**Bacillus subtilis miaA – tRNA dimethylallyltransferase**

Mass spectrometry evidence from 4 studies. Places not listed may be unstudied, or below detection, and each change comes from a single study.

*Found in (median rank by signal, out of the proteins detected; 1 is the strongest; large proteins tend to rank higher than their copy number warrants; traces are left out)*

• spores and germinating cells [rank 880 of 1500 (1 study)]
• cultured cells [rank 980 of 1700 (2 studies, 830 to 1100)]
• pellicle biofilm [rank 1600 of 2500 (1 study)]